Soluble secretome of untreated human HCT116 colorectal cancer cells [1-471 of 2359]

HCT116 colorectal cancer cells were cultured for 18 hours without lipopolysaccharide. The conditioned medium was concentrated and cleared of vesicles at 100,000 g, and the remaining soluble proteins were analysed. This is the untreated reference in a study of how lipopolysaccharide, which activates NF-κB, affects colorectal cancer cell secretion.

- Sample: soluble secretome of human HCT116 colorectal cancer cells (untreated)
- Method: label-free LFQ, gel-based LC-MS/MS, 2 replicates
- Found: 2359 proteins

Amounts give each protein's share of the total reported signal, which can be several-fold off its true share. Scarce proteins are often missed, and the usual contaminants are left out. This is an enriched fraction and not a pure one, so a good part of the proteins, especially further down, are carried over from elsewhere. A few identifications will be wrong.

- ENO1: 3.4%, known location: cytoplasm and cell membrane
- HSP90AB1/HSP90AB3P: 2.8%, known location: cytoplasm and melanosome
- HSPA8: 2.4%, known location: cytoplasm and melanosome
- ALDOA: 1.8%, known location: cytoplasm and myofibril
- PRDX1: 1.7%, known location: cytoplasm and melanosome
- TPI1: 1.4%, known location: cytoplasm
- PPIA/PPIAL4A/PPIAL4D: 1.4%, known location: cytoplasm and secreted
- LDHA: 1.3%, known location: cytoplasm
- YWHAZ: 1.2%, known location: cytoplasm and melanosome
- PKM/PKLR: 1.2%, known location: cytoplasm and nucleus
- HSP90AA1/HSP90AA2P/HSP90AA4P: 1.1%, known location: nucleus and cytoplasm
- NME2: 1.1%, known location: cytoplasm and cell projection
- LDHB/LDHC: 1.1%, known location: cytoplasm and mitochondrion
- GAPDH/GAPDHS: 0.99%, known location: cytoplasm and cytosol
- PFN1: 0.98%, known location: cytoplasm and cytoskeleton
- EEF2: 0.94%, known location: cytoplasm and nucleus
- LMNA: 0.94%, known location: nucleus and nucleoplasm
- LGALS3BP: 0.93%, known location: secreted and extracellular space
- PGK1: 0.91%, known location: cytoplasm and cytosol
- EEF1A1/EEF1A1P5: 0.91%, known location: cytoplasm and nucleus
- HSPA5: 0.9%, known location: endoplasmic reticulum and melanosome
- TKT: 0.9%
- ACTN4: 0.87%, known location: nucleus and cytoplasm
- PPIB: 0.8%, known location: virion and endoplasmic reticulum
- FASN: 0.66%, known location: cytoplasm and melanosome
- P4HB: 0.62%, known location: endoplasmic reticulum and melanosome
- B2M: 0.61%, known location: secreted and cell surface
- MSN: 0.61%, known location: cell membrane and cytoplasm
- SPARC: 0.6%, known location: secreted and extracellular space
- EZR: 0.59%, known location: apical cell membrane and cell projection
- CLSTN1: 0.58%, known location: postsynaptic cell membrane and endoplasmic reticulum
- HNRNPA1: 0.58%, known location: nucleus and cytoplasm
- HSPA1A: 0.55%
- CFL1: 0.55%, known location: nucleus and cytoplasm
- NCL: 0.52%, known location: nucleus and nucleolus
- KRT18: 0.52%, known location: nucleus and cytoplasm
- RPS27A/UBA52: 0.51%, known location: cytoplasm and nucleus
- TIMP1: 0.5%, known location: secreted
- H4C1: 0.5%, known location: nucleus and chromosome
- HNRNPA2B1: 0.5%, known location: nucleus and nucleoplasm
- PDIA3: 0.5%, known location: endoplasmic reticulum and melanosome
- H2AC14/H2AC12/H2AC18/…: 0.47%, known location: nucleus and chromosome
- LGALS1: 0.46%, known location: secreted and extracellular space
- PGAM1/PGAM4/PGAM2: 0.44%
- CLTC: 0.42%, known location: cytoplasmic vesicle membrane and membrane
- HSP90B1/HSP90B2P: 0.42%, known location: endoplasmic reticulum and sarcoplasmic reticulum lumen
- DKK1/DKK2: 0.42%, known location: secreted
- GDF15: 0.42%, known location: secreted
- RAN: 0.42%, known location: nucleus and cytoplasm
- FABP5/FABP5P3: 0.42%, known location: cytoplasm and nucleus
- PLEC: 0.41%, known location: cytoplasm and cytoskeleton
- PEBP1: 0.41%, known location: cytoplasm
- CLIC1: 0.4%, known location: nucleus and cytoplasm
- IGFBP2: 0.39%, known location: secreted
- GSTP1: 0.39%, known location: cytoplasm and mitochondrion
- TIMP2: 0.34%, known location: secreted
- AHCY: 0.34%, known location: cytoplasm and melanosome
- PDIA4: 0.34%, known location: endoplasmic reticulum and melanosome
- HMGB1/HMGB1P1: 0.33%, known location: nucleus and chromosome
- EIF5A/EIF5AL1/EIF5A2: 0.32%, known location: cytoplasm and nucleus
- APP: 0.31%, known location: cell membrane and membrane
- FLNA: 0.31%, known location: cytoplasm and cell cortex
- CST3: 0.3%, known location: secreted
- PA2G4: 0.3%, known location: cytoplasm and nucleus
- PARK7: 0.3%, known location: cell membrane and cytoplasm
- EEF1G: 0.29%
- YWHAE: 0.29%, known location: nucleus and cytoplasm
- SFN: 0.28%, known location: cytoplasm and nucleus
- PRDX2: 0.28%, known location: cytoplasm
- PCSK9: 0.28%, known location: cytoplasm and secreted
- GPI: 0.28%, known location: cytoplasm and secreted
- FSCN1: 0.27%, known location: cytoplasm and cytosol
- PRDX6: 0.26%, known location: cytoplasm and lysosome
- HNRNPD: 0.26%, known location: nucleus and cytoplasm
- NPM1: 0.26%, known location: nucleus and nucleolus
- CALR: 0.25%, known location: endoplasmic reticulum and cytoplasm
- PGD: 0.25%, known location: cytoplasm
- RPL10A: 0.24%, known location: cytoplasm
- VCP: 0.24%, known location: cytoplasm and cytosol
- FLNB: 0.24%, known location: cytoplasm and cell cortex
- CSE1L: 0.23%, known location: cytoplasm and nucleus
- TUBB4B: 0.23%, known location: cytoplasm and cytoskeleton
- ISG15: 0.23%, known location: cytoplasm and secreted
- CST6: 0.22%, known location: secreted
- PLOD1: 0.22%, known location: rough endoplasmic reticulum membrane
- GLO1: 0.22%
- DDB1: 0.22%, known location: cytoplasm and nucleus
- CLU: 0.22%, known location: secreted and cytoplasm
- GDI2: 0.22%, known location: cytoplasm and membrane
- MDH1: 0.22%, known location: cytoplasm and cytosol
- STIP1: 0.21%, known location: cytoplasm and nucleus
- S100A6: 0.21%, known location: nucleus and cytoplasm
- H3C15/H3-3A/H3-4/…: 0.2%, known location: nucleus and chromosome
- FAM3C: 0.2%, known location: secreted and cytoplasmic vesicle
- MDK: 0.2%, known location: secreted
- QSOX1: 0.2%, known location: Golgi and secreted
- UBA1: 0.2%, known location: cytoplasm and mitochondrion
- MIF: 0.19%, known location: secreted and cytoplasm
- H2BC14/H2BC15/H2BC9/…: 0.19%, known location: nucleus and chromosome
- EIF4A1: 0.19%, known location: cytoplasm and perinuclear region
- RPL12: 0.19%, known location: cytoplasm
- ACTN1: 0.18%, known location: cytoplasm and cytoskeleton
- CYCS: 0.18%, known location: mitochondrion
- GANAB: 0.18%, known location: endoplasmic reticulum and Golgi
- CKB: 0.18%, known location: cytoplasm and cytosol
- HNRNPK: 0.18%, known location: cytoplasm and nucleus
- PSAP: 0.18%, known location: lysosome and secreted
- APLP2: 0.17%, known location: cell membrane and nucleus
- HSPB1: 0.17%, known location: cytoplasm and nucleus
- FKBP4: 0.17%, known location: cytoplasm and cytosol
- GOT1: 0.17%, known location: cytoplasm
- PDCD6IP: 0.17%, known location: cytoplasm and cytosol
- PTK7: 0.17%, known location: membrane and cell junction
- ACLY: 0.17%, known location: cytoplasm and cytosol
- CCT8: 0.17%, known location: cytoplasm and cytoskeleton
- MYH9/ACIN1: 0.17%, known location: cytoplasm and cytoskeleton
- HNRNPC/HNRNPCL1: 0.17%, known location: nucleus
- DAG1: 0.17%, known location: secreted and extracellular space
- HSPA6/HSPA7: 0.16%
- HSPA4: 0.16%, known location: cytoplasm
- MDH2: 0.16%, known location: mitochondrion
- PSMA6: 0.16%, known location: cytoplasm and nucleus
- ACTA1/ACTC1/ACTG2/…: 0.16%, known location: cytoplasm and cytoskeleton
- LMAN2: 0.16%, known location: endoplasmic reticulum and Golgi
- LTA4H: 0.16%, known location: cytoplasm
- GSTO1: 0.16%, known location: cytoplasm and cytosol
- PSMB5: 0.16%, known location: cytoplasm and nucleus
- KPNB1: 0.16%, known location: cytoplasm and nucleus
- XRCC6: 0.16%, known location: nucleus and chromosome
- HMGB2: 0.15%, known location: nucleus and chromosome
- FTH1: 0.15%, known location: cytoplasm and lysosome
- XRCC5: 0.15%, known location: nucleus and nucleolus
- IQGAP1: 0.15%, known location: cell membrane and nucleus
- PSMA2: 0.15%, known location: cytoplasm and nucleus
- PSMB1: 0.15%, known location: cytoplasm and nucleus
- COL6A1: 0.15%, known location: secreted and extracellular space
- RPSA: 0.15%, known location: cell membrane and cytoplasm
- CCT3: 0.15%, known location: cytoplasm
- VCL: 0.15%, known location: cell membrane and cell junction
- TPM3: 0.15%, known location: cytoplasm and cytoskeleton
- SNRPD2: 0.15%, known location: cytoplasm and cytosol
- ARHGDIA: 0.15%, known location: cytoplasm
- FAT1: 0.15%, known location: cell membrane and nucleus
- PCNA: 0.14%, known location: nucleus
- CPE: 0.14%, known location: cytoplasmic vesicle and secretory vesicle
- PSMA5: 0.14%, known location: cytoplasm and nucleus
- PSAT1: 0.14%
- PTBP1: 0.14%, known location: nucleus
- DDX39B: 0.14%, known location: nucleus and cytoplasm
- SDF4: 0.14%, known location: Golgi and cytoplasm
- YWHAQ: 0.14%, known location: cytoplasm
- MET: 0.14%, known location: membrane and secreted
- PSMA3: 0.14%, known location: cytoplasm and nucleus
- SOD1: 0.13%, known location: cytoplasm and nucleus
- RBMX: 0.13%, known location: nucleus
- ALDOC: 0.13%
- PSMA1: 0.13%, known location: cytoplasm and nucleus
- G6PD: 0.13%, known location: cytoplasm and cytosol
- COTL1: 0.13%, known location: cytoplasm and cytoskeleton
- IGFBP6: 0.13%, known location: secreted
- YWHAB: 0.13%, known location: cytoplasm and melanosome
- RPS12: 0.13%, known location: cytoplasm and nucleus
- TCP1: 0.13%, known location: cytoplasm and cytosol
- YWHAG: 0.12%, known location: cytoplasm and cytosol
- LAMC1: 0.12%, known location: secreted and extracellular space
- PSMB6: 0.12%, known location: cytoplasm and nucleus
- CD44: 0.12%, known location: cell membrane and cell projection
- NPC2: 0.12%, known location: secreted and endoplasmic reticulum
- MTAP: 0.12%, known location: cytoplasm and nucleus
- LAMB1: 0.12%, known location: secreted and extracellular space
- SET: 0.12%, known location: cytoplasm and cytosol
- SERPINE2: 0.12%, known location: secreted and extracellular space
- PSMB2: 0.11%, known location: cytoplasm and nucleus
- TALDO1: 0.11%, known location: nucleus and cytoplasm
- PNP: 0.11%, known location: cytoplasm
- DDT/DDTL: 0.11%, known location: cytoplasm
- PABPC1/PABPC3/PABPC5: 0.11%, known location: cytoplasm and stress granule
- RACK1: 0.11%, known location: cell membrane and cytoplasm
- CAP1/CAP2: 0.11%, known location: cell membrane
- FGF19: 0.11%, known location: secreted
- HSPG2: 0.11%, known location: secreted and extracellular space
- PSMA7/PSMA8: 0.11%, known location: cytoplasm and nucleus
- PAM: 0.11%, known location: cytoplasmic vesicle and secretory vesicle membrane
- HSPH1: 0.11%, known location: cytoplasm
- CCT5: 0.11%, known location: cytoplasm and cytoskeleton
- LDLR: 0.1%, known location: cell membrane and membrane
- TFRC/TFR2: 0.1%, known location: cell membrane and melanosome
- GSR: 0.1%, known location: mitochondrion and cytoplasm
- PRDX4: 0.1%, known location: cytoplasm and endoplasmic reticulum
- PARP1: 0.1%, known location: chromosome and nucleus
- SYNCRIP: 0.1%, known location: cytoplasm and microsome
- PYGB: 0.1%
- PCMT1: 0.1%, known location: cytoplasm and cytosol
- ALCAM: 0.1%, known location: cell membrane and cell projection
- CCT2: 0.1%, known location: cytoplasm
- SPINT1: 0.099%, known location: secreted and cytoplasm
- CPOX: 0.099%, known location: mitochondrion
- EIF3B: 0.099%, known location: cytoplasm and stress granule
- SPTBN1: 0.099%, known location: cytoplasm and cytoskeleton
- NPEPPS/NPEPPSL1: 0.097%, known location: cytoplasm and cytosol
- TPT1/TPT1P8: 0.097%, known location: cytoplasm
- EIF6: 0.097%, known location: cytoplasm and nucleus
- ST13/ST13P5/ST13P4: 0.097%, known location: cytoplasm
- RPLP0/RPLP0P6: 0.097%, known location: nucleus and cytoplasm
- PSMB3: 0.097%, known location: cytoplasm and nucleus
- RPL5: 0.096%, known location: cytoplasm and nucleus
- PLOD3: 0.095%, known location: rough endoplasmic reticulum and endoplasmic reticulum
- SPTAN1: 0.094%, known location: cytoplasm and cytoskeleton
- DSG2: 0.093%, known location: cell membrane and cell junction
- GGH: 0.093%, known location: secreted and extracellular space
- PPA1: 0.093%, known location: cytoplasm
- RAC1: 0.093%, known location: cell membrane and melanosome
- TAGLN2/TAGLN3: 0.092%
- PTGES3: 0.092%, known location: cytoplasm
- IDH1: 0.092%, known location: cytoplasm and cytosol
- CAND1/CAND2: 0.09%, known location: cytoplasm and nucleus
- ILF3: 0.09%, known location: nucleus and nucleolus
- SERPINE1: 0.09%, known location: secreted
- PYGL: 0.089%, known location: cytoplasm and cytosol
- RCC2: 0.089%, known location: nucleus and nucleolus
- UBE2V1: 0.089%, known location: nucleus
- EPRS1: 0.088%, known location: cytoplasm and cytosol
- YBX1: 0.087%, known location: cytoplasm and nucleus
- LSR: 0.087%, known location: cell membrane and cell junction
- UBE2N: 0.085%, known location: nucleus and cytoplasm
- VCAN: 0.084%, known location: secreted and extracellular space
- GPC1: 0.083%, known location: cell membrane and endosome
- TSN: 0.082%, known location: cytoplasm and nucleus
- CRABP2: 0.081%, known location: cytoplasm and endoplasmic reticulum
- PSMA4: 0.081%, known location: cytoplasm and nucleus
- STC2: 0.08%, known location: secreted
- TARS1/TARS2: 0.08%, known location: cytoplasm
- HSPD1: 0.079%, known location: mitochondrion
- NUDC: 0.079%, known location: cytoplasm and cytoskeleton
- CAPZB: 0.079%, known location: cytoplasm and cytoskeleton
- CACYBP: 0.079%, known location: nucleus and cytoplasm
- CAPZA1: 0.079%, known location: cytoplasm and cytoskeleton
- WDR1: 0.078%, known location: cytoplasm and cytoskeleton
- EEF1D: 0.078%, known location: nucleus
- IPO5: 0.077%, known location: cytoplasm and nucleus
- EIF2S3/EIF2S3B: 0.077%, known location: cytoplasm and cytosol
- CCT7: 0.077%, known location: cytoplasm
- CD9: 0.076%, known location: cell membrane and membrane
- PLIN3: 0.076%, known location: lipid droplet and endosome membrane
- VGF: 0.076%, known location: secreted and cytoplasmic vesicle
- YWHAH: 0.076%
- HSP90AB2P: 0.075%, known location: cytoplasm
- PSMB4: 0.075%, known location: cytoplasm and nucleus
- CCT4: 0.075%, known location: cytoplasm and melanosome
- CCT6A: 0.074%, known location: cytoplasm
- CSTB: 0.074%, known location: cytoplasm and nucleus
- OLA1: 0.074%, known location: cytoplasm and nucleus
- KARS1: 0.073%, known location: cytoplasm and cytosol
- LGALS3: 0.073%, known location: cytoplasm and nucleus
- THBS1: 0.073%, known location: secreted and cell surface
- CD109: 0.072%, known location: cell membrane
- HPRT1: 0.072%, known location: cytoplasm
- HNRNPA3: 0.072%, known location: nucleus
- PCBP1/PCBP4: 0.072%, known location: nucleus and cytoplasm
- PTPRF: 0.071%, known location: membrane
- ANXA2/ANXA2P2: 0.071%, known location: secreted and extracellular space
- TXNDC5: 0.07%, known location: endoplasmic reticulum
- HNRNPAB: 0.07%, known location: nucleus and cytoplasm
- PAICS: 0.069%
- ITGB4: 0.069%, known location: cell membrane and cell junction
- ANP32B: 0.069%, known location: nucleus and cytoplasm
- NUCB1: 0.069%, known location: Golgi and cytoplasm
- ILF2: 0.068%, known location: nucleus and nucleolus
- SNRPD3: 0.068%, known location: cytoplasm and cytosol
- AP2B1: 0.068%, known location: cell membrane and membrane
- NUTF2: 0.068%, known location: cytoplasm and cytosol
- DHX9: 0.068%, known location: nucleus and nucleoplasm
- FTL: 0.068%, known location: cytoplasmic vesicle and autophagosome
- HNRNPF: 0.068%, known location: nucleus and nucleoplasm
- PROCR: 0.068%, known location: membrane
- NME1: 0.067%, known location: cytoplasm and nucleus
- COL12A1: 0.067%, known location: secreted and extracellular space
- GARS1: 0.067%, known location: cytoplasm and cell projection
- SEMA3A: 0.066%, known location: secreted
- PRDX5: 0.066%, known location: mitochondrion and cytoplasm
- SDCBP: 0.066%, known location: cell junction and focal adhesion
- CTNNA1/CTNNA3: 0.066%, known location: cytoplasm and cytoskeleton
- TUBB/TUBB8B: 0.065%, known location: cytoplasm and cytoskeleton
- SFPQ: 0.065%, known location: nucleus and cytoplasm
- DSTN: 0.065%
- G3BP1: 0.065%, known location: cytoplasm and cytosol
- CDH1: 0.065%, known location: cell junction and adherens junction
- HARS1: 0.064%, known location: cytoplasm
- UBE2I: 0.064%, known location: nucleus and cytoplasm
- JUP: 0.064%
- PDIA6: 0.064%, known location: endoplasmic reticulum and cell membrane
- ISYNA1: 0.063%, known location: cytoplasm
- ENO2: 0.063%, known location: cytoplasm and cell membrane
- PGM1: 0.063%, known location: cytoplasm
- HNRNPL: 0.063%, known location: nucleus and nucleoplasm
- AKR1A1: 0.062%, known location: cytoplasm and cytosol
- GLG1: 0.062%, known location: Golgi and cytoplasm
- EIF3A: 0.062%, known location: cytoplasm
- SEPTIN2: 0.061%, known location: cytoplasm and cytoskeleton
- AKAP12: 0.061%, known location: cytoplasm and cell cortex
- GSN/DNAI7: 0.06%, known location: cytoplasm and cytoskeleton
- GRB2: 0.06%, known location: nucleus and cytoplasm
- TFG: 0.06%, known location: endoplasmic reticulum
- CHORDC1: 0.06%
- HSPE1: 0.059%, known location: mitochondrion
- APEX1: 0.059%, known location: nucleus and nucleolus
- FDPS: 0.059%, known location: cytoplasm
- SSB: 0.059%, known location: nucleus
- PRMT1: 0.059%, known location: nucleus and nucleoplasm
- TLN1: 0.059%, known location: cell projection and ruffle membrane
- LOXL2: 0.059%, known location: secreted and extracellular space
- SNRPD1: 0.059%, known location: cytoplasm and cytosol
- LRRC59: 0.058%, known location: microsome membrane and endoplasmic reticulum
- UBE2L3: 0.058%, known location: nucleus and cytoplasm
- SORD: 0.058%, known location: mitochondrion and cell projection
- EIF3C/EIF3CL: 0.058%, known location: cytoplasm
- GOLM1: 0.057%, known location: Golgi
- DUT: 0.057%, known location: nucleus and mitochondrion
- AARS1: 0.057%, known location: cytoplasm and nucleus
- CTSD: 0.057%, known location: lysosome and melanosome
- ELAVL1/ELAVL2/ELAVL4: 0.057%, known location: cytoplasm and nucleus
- NUDT5: 0.056%, known location: nucleus
- GRN: 0.056%, known location: secreted and lysosome
- SF3B3: 0.056%, known location: nucleus
- MYDGF: 0.056%, known location: secreted and endoplasmic reticulum
- BLVRB: 0.056%, known location: cytoplasm
- GLOD4: 0.055%, known location: mitochondrion
- PRKCSH: 0.054%, known location: endoplasmic reticulum
- HLA-A: 0.054%, known location: cell membrane and endoplasmic reticulum
- RPS3: 0.054%, known location: cytoplasm and nucleus
- AK2: 0.054%, known location: mitochondrion
- GDI1: 0.053%, known location: cytoplasm and Golgi
- RAB7A: 0.053%, known location: cytoplasmic vesicle and phagosome membrane
- RPS16: 0.053%, known location: cytoplasm and nucleus
- SUPT16H: 0.052%, known location: nucleus and chromosome
- BLMH: 0.052%, known location: cytoplasm and cytoplasmic granule
- RPL30: 0.052%, known location: cytoplasm
- KHSRP: 0.052%, known location: nucleus and cytoplasm
- LMNB1: 0.052%, known location: nucleus
- AK1/AK5: 0.052%, known location: cytoplasm
- LMNB2: 0.051%, known location: nucleus
- VARS1: 0.051%
- SNRPA: 0.051%, known location: nucleus
- CTSB: 0.05%, known location: lysosome and melanosome
- DPYSL5: 0.05%, known location: cytoplasm
- HNRNPH1: 0.05%, known location: nucleus and nucleoplasm
- RARS1: 0.05%, known location: cytoplasm and cytosol
- ATIC: 0.05%, known location: cytoplasm and cytosol
- NUDT21: 0.049%, known location: nucleus and cytoplasm
- WARS1: 0.049%, known location: cytoplasm
- PRDX3: 0.049%, known location: mitochondrion and cytoplasm
- MAT2A: 0.049%
- GOT2: 0.048%, known location: mitochondrion and cell membrane
- PLS3: 0.048%, known location: cytoplasm
- NARS1: 0.048%, known location: cytoplasm
- ARPC4: 0.048%, known location: cytoplasm and cytoskeleton
- SERPINB1/SERPINI2: 0.048%, known location: secreted and cytoplasm
- TBCA: 0.048%, known location: cytoplasm and cytoskeleton
- RBBP7: 0.047%, known location: nucleus
- TPR: 0.047%, known location: nucleus and nuclear pore complex
- APEH: 0.047%, known location: cytoplasm
- ESD: 0.047%, known location: cytoplasm and cytoplasmic vesicle
- MESD: 0.047%, known location: endoplasmic reticulum
- SERPINH1: 0.047%, known location: endoplasmic reticulum
- PAFAH1B3: 0.047%, known location: cytoplasm
- PVR: 0.047%, known location: cell membrane and secreted
- MYL6: 0.046%
- RBBP4: 0.046%, known location: nucleus and chromosome
- CANT1: 0.046%, known location: endoplasmic reticulum and Golgi
- CYRIB/CYRIA: 0.046%, known location: membrane and mitochondrion
- PSMD2: 0.046%
- CHID1: 0.045%, known location: secreted and lysosome
- CNBP: 0.045%, known location: nucleus and cytoplasm
- ARCN1: 0.045%, known location: cytoplasm and Golgi
- SDC4: 0.045%, known location: membrane and secreted
- RNH1: 0.045%, known location: cytoplasm and nucleus
- LAMA5: 0.044%, known location: secreted and extracellular space
- CA2: 0.044%, known location: cytoplasm and cell membrane
- RAB11B/RAB11A: 0.044%, known location: recycling endosome membrane and cytoplasmic vesicle
- EIF2S1: 0.044%, known location: cytoplasm and stress granule
- QARS1: 0.043%, known location: cytoplasm and cytosol
- RPS7: 0.043%, known location: cytoplasm and cytoskeleton
- SNRPB/SNRPN: 0.043%, known location: cytoplasm and cytosol
- GSS: 0.043%
- PTGFRN: 0.043%, known location: endoplasmic reticulum and Golgi
- TXNDC17: 0.043%, known location: cytoplasm
- CD81: 0.042%, known location: cell membrane and basolateral cell membrane
- IARS1: 0.042%, known location: cytoplasm and cytosol
- S100A11: 0.042%, known location: cytoplasm and nucleus
- PSMD11: 0.042%, known location: nucleus and cytoplasm
- RPS20: 0.042%, known location: cytoplasm
- ABHD14B: 0.042%, known location: cytoplasm and nucleus
- PPIH: 0.042%, known location: nucleus and cytoplasm
- VPS29: 0.042%, known location: cytoplasm and membrane
- RUVBL1: 0.042%, known location: nucleus and nucleoplasm
- SSRP1: 0.042%, known location: nucleus and nucleolus
- HEXB: 0.042%, known location: lysosome and cytoplasmic vesicle
- ADH5: 0.041%, known location: cytoplasm
- DPP3: 0.041%, known location: cytoplasm and cytosol
- MAPRE1: 0.041%, known location: cytoplasm and cytoskeleton
- PSME1: 0.041%
- ARF1/ARF3: 0.041%, known location: Golgi and synapse
- RUVBL2: 0.041%, known location: nucleus and nucleoplasm
- PAFAH1B1: 0.041%, known location: cytoplasm and cytoskeleton
- TXNL1: 0.041%, known location: cytoplasm and nucleus
- ANXA1: 0.04%, known location: nucleus and cytoplasm
- NAMPT: 0.04%, known location: nucleus and cytoplasm
- LAMC2: 0.04%, known location: secreted and extracellular space
- NAXE: 0.04%, known location: mitochondrion and secreted
- ARPC2: 0.039%, known location: cytoplasm and cytoskeleton
- SERPINB6: 0.039%, known location: cytoplasm
- SH3BGRL3: 0.039%, known location: cytoplasm and cytosol
- HMGB3: 0.039%, known location: nucleus and chromosome
- PSMB7: 0.039%, known location: cytoplasm and nucleus
- CCN2: 0.039%, known location: secreted and extracellular space
- CTSZ: 0.038%, known location: lysosome
- CORO1C/CORO6: 0.038%, known location: cell membrane and cell projection
- PPP1CA: 0.038%, known location: cytoplasm and nucleus
- TXNRD1: 0.038%, known location: cytoplasm and nucleus
- CSPG4: 0.038%, known location: cell membrane and apical cell membrane
- GNPDA1: 0.038%, known location: cytoplasm
- RPS11: 0.038%, known location: cytoplasm and nucleus
- HDGF: 0.038%, known location: nucleus and cytoplasm
- NAA50: 0.038%, known location: cytoplasm and nucleus
- GM2A: 0.037%, known location: lysosome
- ANP32A/ANP32D/ANP32CP: 0.037%, known location: nucleus and cytoplasm
- SERPINB5: 0.037%, known location: secreted and extracellular space
- MAGOHB: 0.037%, known location: nucleus
- HYOU1/TEX15: 0.037%, known location: endoplasmic reticulum
- AP2A1: 0.037%, known location: cell membrane and membrane
- CMBL: 0.036%, known location: cytoplasm and cytosol
- EIF3I: 0.036%, known location: cytoplasm
- MANF: 0.036%, known location: secreted and endoplasmic reticulum
- EIF3L: 0.035%, known location: cytoplasm
- EEF1A2: 0.035%, known location: endoplasmic reticulum
- UBE2K: 0.035%, known location: cytoplasm
- ANG: 0.035%, known location: secreted and nucleus
- ASNS: 0.035%
- ME1/ME3: 0.035%, known location: cytoplasm
- ARPC3: 0.034%, known location: cytoplasm and cytoskeleton
- SUMO2/SUMO4: 0.034%, known location: nucleus and pml body
- DARS1: 0.034%, known location: cytoplasm and cytosol
- CMPK1: 0.034%, known location: nucleus and cytoplasm
- PRPF19: 0.034%, known location: nucleus and nucleoplasm
- NACA: 0.034%, known location: cytoplasm and nucleus
- SLC3A2: 0.034%, known location: apical cell membrane and cell membrane
- RDX: 0.033%, known location: cell membrane and cytoplasm
- GAA: 0.033%, known location: lysosome
- MOB4: 0.033%, known location: cytoplasm and perinuclear region
- ULBP2/RAET1G/RAET1L: 0.033%, known location: cell membrane and endoplasmic reticulum
- SEPTIN7/SEPTIN14: 0.033%, known location: cytoplasm and chromosome
- CAPG: 0.033%, known location: nucleus and cytoplasm
- ALYREF: 0.033%, known location: nucleus and cytoplasm
- ERP29: 0.033%, known location: endoplasmic reticulum and melanosome
- PPP2R1A: 0.033%, known location: cytoplasm and nucleus
- ACTR3: 0.032%, known location: cytoplasm and cytoskeleton
- IMPDH2: 0.032%, known location: cytoplasm and nucleus
- LAMA4: 0.032%, known location: secreted and extracellular space
- STRAP: 0.032%, known location: cytoplasm and nucleus
- GMPS: 0.032%, known location: cytoplasm and cytosol
- ATP6AP2: 0.032%, known location: endoplasmic reticulum and lysosome
- SERPINB9: 0.032%, known location: cytoplasm
- SEMA7A: 0.032%, known location: cell membrane
- DYNLL2: 0.032%, known location: cytoplasm and cytoskeleton
- TWF1: 0.032%, known location: cytoplasm and cytoskeleton
- KITLG: 0.032%, known location: cell membrane and cytoplasm
- TRIM28: 0.031%, known location: nucleus
- THOP1: 0.031%, known location: cytoplasm
- UBE2M: 0.031%
- S100A10: 0.031%
- RPS18: 0.031%, known location: cytoplasm

Among the cytosolic chaperones and glycolytic enzymes are secreted factors such as SPARC, TIMP1, GDF15, DKK1 and galectin-3-binding protein. The high share of intracellular proteins suggests a contribution from cell lysis or non-classical release.